**CYC1-2 (Cytochrome c1 2, heme protein, mitochondrial) in Arabidopsis thaliana [Q9FKS5]**

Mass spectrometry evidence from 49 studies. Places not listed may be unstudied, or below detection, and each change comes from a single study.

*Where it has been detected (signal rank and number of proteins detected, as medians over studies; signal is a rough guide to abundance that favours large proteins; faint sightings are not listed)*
cell suspension culture	no. 400 of 4800 (1 study)
embryo	no. 490 of 1900 (1 study)
seed	no. 1100 of 7800 (1 study)
mature pollen	no. 1100 of 3700 (1 study)
dry seed	no. 1000 of 2800 (1 study)
leaf	no. 1100 of 3000 (9 studies, middle half 810 to 1500)
cultured cells	no. 1300 of 3500 (3 studies, 200 to 1300)
whole plant	no. 1600 of 4600 (5 studies, 560 to 3400)
root	no. 1900 of 5700 (6 studies, 420 to 4200)
rosette	no. 1900 of 4600 (2 studies, 590 to 3100)
seedling	no. 1900 of 3800 (13 studies, middle half 840 to 2100)
leaf epidermis (Arabidopsis thaliana with Fusarium graminearum)	no. 1800 of 3600 (1 study)
shoot	no. 2100 of 4400 (5 studies, 630 to 2400)
seedling (Arabidopsis thaliana with Actinacidiphila cocklensis)	no. 1500 of 2400 (1 study)
seedling (Arabidopsis thaliana with Actinacidiphila bryophytorum)	no. 1600 of 2400 (1 study)
leaf epidermis	no. 2400 of 3700 (1 study)

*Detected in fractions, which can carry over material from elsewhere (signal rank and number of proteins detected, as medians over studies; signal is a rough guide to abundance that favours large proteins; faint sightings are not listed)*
root, plasma membrane	no. 240 of 4800 (1 study)
inflorescence, nuclei-enriched extract	no. 370 of 3200 (1 study)
leaf, thylakoid membranes	no. 410 of 2000 (1 study)
leaf, membranes	no. 540 of 2600 (1 study)
shoot, thylakoids	no. 780 of 2600 (1 study)

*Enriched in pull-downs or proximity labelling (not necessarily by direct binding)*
SWP73A-YFP pull-down vs YFP-only control — anti-GFP pull-downs from three-week-old Arabidopsis thaliana plants — 2.1-fold (n=6)
SWP73B-YFP pull-down vs YFP-only control — anti-GFP pull-downs from three-week-old Arabidopsis thaliana plants — 2.3-fold (n=6)